Title: 28S rRNA (uridine-N(3))-methyltransferase (Spout1) in Mus musculus

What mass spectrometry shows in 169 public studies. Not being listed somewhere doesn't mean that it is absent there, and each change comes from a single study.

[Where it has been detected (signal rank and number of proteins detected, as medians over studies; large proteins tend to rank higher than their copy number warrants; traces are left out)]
- natural killer cells | no. 1200 of 4600 (1 study)
- lung adenocarcinoma cells | no. 1500 of 5500 (1 study)
- pelvis | no. 1600 of 6100 (1 study)
- femur | no. 1600 of 6200 (1 study)
- forearm bone | no. 1700 of 6400 (1 study)
- activated CD4+ T cells | no. 1500 of 4600 (2 studies, 1400 to 1500)
- J774A.1 cells | no. 1700 of 5900 (1 study)
- BMA3.1A7 cells | no. 1700 of 5500 (1 study)
- pancreatic epithelial cells | no. 1700 of 5400 (1 study)
- immortalized bone marrow-derived macrophages | no. 1700 of 5700 (2 studies, 1600 to 1800)
- embryo | no. 1800 of 5700 (1 study)
- head | no. 1900 of 5800 (1 study)
- blood progenitor cells | no. 2300 of 8300 (1 study)
- naive CD4+ T cells | no. 1700 of 4200 (2 studies, 1400 to 2000)
- induced regulatory T cells | no. 1600 of 3800 (1 study)
- anterior presomitic mesoderm | no. 2400 of 7500 (1 study)
- posterior presomitic mesoderm | no. 2300 of 7400 (1 study)
- somites | no. 2400 of 7500 (1 study)
- BV-2 cells | no. 2200 of 6200 (3 studies, 1000 to 3000)
- Hoxb8 progenitor cells | no. 1900 of 4800 (1 study)
- RAW264.7 cells | no. 2100 of 5700 (2 studies, 2000 to 2200)
- mIMCD3 cells | no. 2100 of 5400 (1 study)
- CGR8 cells | no. 2300 of 6000 (1 study)
- retinal progenitor cells | no. 2000 of 4700 (1 study)
- MIN6 cells | no. 2700 of 8300 (1 study)
- MH22a cells | no. 2400 of 6300 (1 study)
- embryonic stem cells | no. 2200 of 5300 (18 studies, middle half 1900 to 2600)
- T cells | no. 2500 of 6800 (2 studies, 2100 to 2900)
- E0771 cells | no. 2400 of 6000 (1 study)
- IMG microglial cells | no. 2700 of 7700 (2 studies, 1900 to 3500)
- calvaria | no. 2200 of 4600 (1 study)
- N9 microglia | no. 2600 of 6300 (1 study)
- CD8+ T cells | no. 2700 of 6700 (12 studies, middle half 2500 to 3100)
- Neuro-2a cells | no. 2800 of 6900 (3 studies, 2300 to 3100)
- lymph node T cells | no. 2800 of 7000 (1 study)
- activated B cells | no. 3000 of 7800 (2 studies, 2900 to 3100)
- MEF cells | no. 2500 of 5100 (1 study)
- naive CD8+ T cells | no. 2400 of 4700 (2 studies, 1900 to 2900)
- B16-F10 cells | no. 3000 of 7400 (1 study)
- thymus | no. 3200 of 8000 (1 study)
- blastocyst | no. 2500 of 4400 (3 studies, 2100 to 2700)
- marginal zone B cells | no. 2600 of 4900 (1 study)
- splenic marginal zone B cells | no. 2600 of 4900 (1 study)
- Ba/F3 cells | no. 2700 of 5300 (2 studies, 2500 to 2900)
- immortalized macrophages | no. 2600 of 4900 (1 study)
- cytotoxic T cells | no. 3000 of 6600 (5 studies, 1900 to 3400)
- CD4+ T cells | no. 3200 of 7100 (6 studies, 2600 to 3700)
- hematopoietic progenitor cells | no. 3100 of 6600 (1 study)
- small cell lung cancer cells | no. 2900 of 5700 (1 study)
- primary myoblasts | no. 2700 of 5000 (2 studies, 2300 to 3100)
- gastruloids | no. 2700 of 5000 (1 study)
- pluripotent stem cells | no. 3300 of 7000 (1 study)
- Pfa1 cells | no. 2500 of 4100 (1 study)
- neuroblastoma tumor | no. 3600 of 8200 (2 studies, 2700 to 4400)
- preCFU-E bone marrow progenitors | no. 2700 of 4400 (1 study)
- hepatoma cells | no. 3800 of 8600 (1 study)
- kidney medullary cells | no. 2700 of 4200 (1 study)
- pancreatic cancer organoids | no. 3000 of 5100 (1 study)
- LLC cells | no. 3100 of 5500 (1 study)
- spermatogonia | no. 3200 of 5900 (2 studies, 2100 to 4400)
- NIH-3T3 cells | no. 3500 of 6800 (2 studies, 3000 to 3900)
- spinal cord stem cell cultures | no. 3700 of 7700 (1 study)
- microglia | no. 3600 of 7200 (4 studies, 920 to 5300)
- intestinal organoids | no. 3000 of 4600 (1 study)
- activated splenocytes | no. 3100 of 5000 (1 study)
- spinal cord macrophages | no. 4100 of 8400 (1 study)
- testis | no. 4100 of 8600 (1 study)
- muscle stem cells | no. 3500 of 5900 (2 studies, 3100 to 3800)
- Th2 cells | no. 3900 of 7200 (2 studies, 3100 to 4700)
- colon epithelial cells | no. 4200 of 7700 (1 study)
- embryonic fibroblasts | no. 4000 of 6800 (9 studies, middle half 3500 to 4200)
- Th17 cells | no. 3800 of 6000 (1 study)
- pancreatic cancer cells | no. 4200 of 7100 (1 study)
- hepatocytes | no. 4200 of 7100 (2 studies, 3600 to 4800)
- B cells | no. 4200 of 7000 (2 studies, 4100 to 4300)
- cancer-associated fibroblasts | no. 3800 of 5500 (1 study)
- NSC-34 cells | no. 4100 of 6300 (1 study)
- spleen | no. 4700 of 8100 (5 studies, 3600 to 5100)
- round spermatids | no. 4500 of 7000 (1 study)
- colon | no. 5200 of 8800 (3 studies, 5100 to 5400)
- Hepa 1-6 cells | no. 4900 of 7800 (1 study)
- primary neurons | no. 5400 of 9200 (1 study)
- ML-1 cells | no. 4800 of 7100 (1 study)
- fibroblasts | no. 5100 of 7900 (1 study)
- pancreas | no. 5000 of 7400 (2 studies, 4500 to 5400)
- ovary | no. 5100 of 7900 (1 study)
- embryo head | no. 5000 of 7400 (1 study)
- glomeruli | no. 6000 of 9700 (1 study)
- kidney glomerulus | no. 5700 of 8800 (1 study)
- liver | no. 5500 of 8200 (6 studies, 4600 to 6700)

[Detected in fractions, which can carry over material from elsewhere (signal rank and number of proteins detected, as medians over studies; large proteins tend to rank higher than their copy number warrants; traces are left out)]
- pluripotent stem cells, chromatin | no. 570 of 5600 (1 study)
- embryonic stem cells, chromatin | no. 730 of 3900 (4 studies, 460 to 870)
- embryonic stem cells, nucleus | no. 1200 of 6700 (1 study)
- early differentiated embryonic stem cells, chromatin | no. 1000 of 4200 (1 study)
- epiblast stem cells, chromatin | no. 1100 of 4000 (1 study)

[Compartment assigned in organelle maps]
- nucleus, non-chromatin | E14TG2a cells

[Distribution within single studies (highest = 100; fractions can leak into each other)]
- blastocyst 100, 8-cell embryo 42, morula 39, 4-cell embryo 28, down to late 2-cell embryo 14
- BV-2 cells 100, microglia 47
- fractions of neural stem cells: nucleus 100, whole 36, cytosol 31

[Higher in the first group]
- 8-cell embryo vs 4-cell embryo, in mouse oocytes and preimplantation embryos: 1.5x (n=3)
- LPS + IL-4 stimulation vs naive, in primary B cells from mouse lymph nodes, activated in culture: 6.4x (n=3)
- activated vs naive, in primary B cells from mouse lymph nodes: 2.3x (n=3)
- LPS and IL-4 (24 h) vs naive, in CD19+ B cells sorted from lymph nodes of adult C57BL/6 mice: 2.1x (n=3)
- anti-CD40 + IL-4 (40 h) vs naive, in B cells purified from lymph nodes of adult C57BL/6 mice: 2.7x (n=3)
- anti-IgM (40 h) vs naive, in B cells purified from lymph nodes of adult C57BL/6 mice: 1.7x (n=3)
- anti-IgM + anti-CD40 (40 h) vs naive, in B cells purified from lymph nodes of adult C57BL/6 mice: 2x (n=3)
- anti-IgM + anti-CD40 + IL-4 (40 h) vs naive, in B cells purified from lymph nodes of adult C57BL/6 mice: 2.3x (n=3)
- anti-IgM + IL-4 (40 h) vs naive, in B cells purified from lymph nodes of adult C57BL/6 mice: 2.3x (n=3)
- blastocyst vs full-grown oocyte, in blastocysts from C57BL/6J female x PWK/PhJ male mice, cultured in vitro from 8-cell embryos vs full-grown oocytes of C57BL/6J female mice: quantified only in Blastocyst (n=2)
- FOXO inhibitor vs none, both under mTOR inhibitor for 2 days, in single pre-implantation mouse embryos: 1.9x (n=5)
- LPS plus dexamethasone vs LPS alone (24 h), in bone marrow-derived macrophages differentiated in vitro with M-CSF from C57BL/6J mice: 1.5x (n=4)
- wild-type C. rodentium-attached cells (6 dpi) vs uninfected, in EpCAM+ colonic epithelial cells sorted from distal colon of C57BL/6 mice: 1.5x (n=3)
- CRM12 C. rodentium-attached cells (6 dpi) vs uninfected, in EpCAM+ colonic epithelial cells sorted from distal colon of C57BL/6 mice: 1.4x (n=3)
- CYLD-deficient vs wild-type, day 4 of reprogramming, in mouse embryonic fibroblasts and early iPSC colonies during reprogramming with Yamanaka factors: 2.2x (n=3)
- day 3 vs day 0 of reprogramming, wild-type, in mouse embryonic fibroblasts and early iPSC colonies during reprogramming with Yamanaka factors: 1.6x (n=3)
- day 3 vs day 0 of reprogramming, CYLD-deficient, in mouse embryonic fibroblasts and early iPSC colonies during reprogramming with Yamanaka factors: 2x (n=3)
- Pam3CSK4 priming then transfected lipid IVa vs untreated, in immortalized bone-marrow-derived macrophages from mice: 2x (n=3)
- wild-type Citrobacter rodentium infection vs uninfected, in intestinal epithelial cells isolated from the colon of mice: 1.5x (n=2)
- liver-specific Lonp1 knockout vs wild type, in liver of mice: 1.6x (n=3)
- low arginine vs normal arginine medium, both with DMSO, in mouse MBEC4 brain microvascular endothelial cells: 1.5x (n=3)

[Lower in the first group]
- Myc knockout vs control, in splenic follicular B cells from mice, sorted and activated in culture with anti-IgM and IL-4 for 24 h: 1.9x (n=3)
- Compound 27 Elovl1 inhibitor (5 days) vs vehicle, in cytoplasmic fraction of bone marrow cells from INR leukemic mice co-cultured with bone marrow endothelial cells: 2x (n=3)
- PD184352 (2 uM) vs no inhibitor, both GP33-stimulated for 24 h, in CD8 T cells sorted from lymph nodes of P14 TCR-transgenic mice after in vitro peptide stimulation: 1.7x (n=3)
- C. rodentium-attached vs non-attached cells, wild-type infection at 6 dpi, in EpCAM+ colonic epithelial cells sorted from distal colon of C57BL/6 mice: 1.7x (n=3)
- C. rodentium-attached vs non-attached cells, CRM12 infection at 6 dpi, in EpCAM+ colonic epithelial cells sorted from distal colon of C57BL/6 mice: 1.6x (n=3)
- 2iL to serum/LIF for 1 day vs 2iL, in mouse E14Tg2a embryonic stem cells: 1.5x (n=3)
- Ctu1 knockout vs control, both with 50 nM rapamycin, in mouse EPP2 pancreatic cancer cells with doxycycline-induced Cas9: 1.8x (n=5)
- 50 nM rapamycin (40 h) vs DMSO in Ctu1 knockout cells, in mouse EPP2 pancreatic cancer cells with doxycycline-induced Cas9: 2x (n=5)
- 50 nM rapamycin (40 h) vs DMSO in Elp3 knockout cells, in mouse EPP2 pancreatic cancer cells with doxycycline-induced Cas9: 1.7x (n=5)
- differentiated enterocyte-like state (Wnt inhibition with IWP-2) vs crypt-like state (Wnt stimulation with CHIR99021), in mini-gut organoids grown from mouse Lgr5+ intestinal stem cells in Matrigel: 4.2x (n=3)
- differentiated (Wnt inhibition, IWP-2) vs crypt-like (Wnt stimulation, CHIR99021), in mini-gut organoids grown in Matrigel from mouse Lgr5+ intestinal stem cells: 4.2x (n=3)
- NPLC0393 vs no NPLC0393, both with CCl4, in liver of male C57BL/6 mice: 1.4x (n=3)
- cold (5 °C) vs thermoneutral (30 °C), 3 weeks, in subcutaneous white adipose tissue of male C57BL/6J mice: 2x (n=5)

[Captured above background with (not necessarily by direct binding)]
- FUS pull-down vs control pull-down, in affinity pull-downs from cultured mouse cells: 6.4x (n=4)
- FLAG-Eif4a2 isoform 1 pull-down vs empty FLAG vector, in anti-FLAG pull-downs from Eif4a2-knockout mouse embryonic stem cells: quantified only in Eif4a2 iso1 (n=3)
- EU-labelled vs no-EU control, 6 h of NANOG degradation, in EU-RNA click-chemistry pull-downs from mouse embryonic stem cells: quantified only in EU 6 h (n=3)

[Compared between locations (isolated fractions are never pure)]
- nucleus vs whole cell input, in mouse neural stem cells: 2.7x higher (n=4)
- nucleus vs cytosol, in mouse neural stem cells: 3.2x higher (n=4)

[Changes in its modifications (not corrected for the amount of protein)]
- S374 phosphorylation (Q3UHX9): JAK2 V617F vs wild-type JAK2, both untreated, in mouse Ba/F3 pro-B cells expressing JAK2: 2x higher (n=4)
- S378 phosphorylation (Q3UHX9): chronic insulin vs untreated, both insulin-stimulated, in mouse 3T3-L1 adipocytes differentiated in culture: 1.5x higher (n=4)
- S378 phosphorylation (Q3UHX9): JAK2 V617F vs wild-type JAK2, both untreated, in mouse Ba/F3 pro-B cells expressing JAK2: 1.7x higher (n=4)
- S378 phosphorylation (Q3UHX9): etoposide (0.5 µM, 4 h) vs untreated, in mouse embryonic stem cells grown in SILAC medium: 1.6x lower (n=2)
- S378 phosphorylation (Q3UHX9): 450 mOsm/l medium vs 350 mOsm/l control, both at 37 °C, in quiescent primary lung fibroblasts from mice, grown to confluence in culture: 2.1x lower (n=2)
- T370 phosphorylation (Q3UHX9): JAK2 V617F vs wild-type JAK2, both untreated, in mouse Ba/F3 pro-B cells expressing JAK2: 4.8x higher (n=4)